# Caenorhabditis elegans tag-297 ShKT domain-containing protein

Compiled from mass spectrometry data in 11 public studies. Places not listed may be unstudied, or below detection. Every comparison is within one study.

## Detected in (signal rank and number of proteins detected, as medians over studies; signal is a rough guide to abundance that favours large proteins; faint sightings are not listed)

larva	rank 1400 of 3300 (1 study)
whole body	rank 2000 of 5200 (2 studies, 1200 to 2800)
whole animal	rank 2400 of 5000 (3 studies, 1300 to 2400)
whole organism	rank 2600 of 5100 (3 studies, 2200 to 2900)
young adult	rank 2800 of 5200 (2 studies, 2500 to 3100)

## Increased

L3 larvae (exiting dauer) vs dauer larvae [whole daf-2(e1370) mutant Caenorhabditis elegans larvae]: quantified only in L3 larva (n=3)
metformin (100 mM) vs untreated, in wild-type worms [whole wild-type Caenorhabditis elegans worms grown on E. coli]: 1.8-fold (n=3)

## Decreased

cisplatin (300 ug/ml, 6 h) vs untreated [1-day-old adult Caenorhabditis elegans wild-type worms]: 2.1-fold (n=4)
cisplatin (300 ug/ml, 6 h) vs untreated, in sek-1 mutants [1-day-old adult Caenorhabditis elegans sek-1 mutant worms]: 1.7-fold (n=4)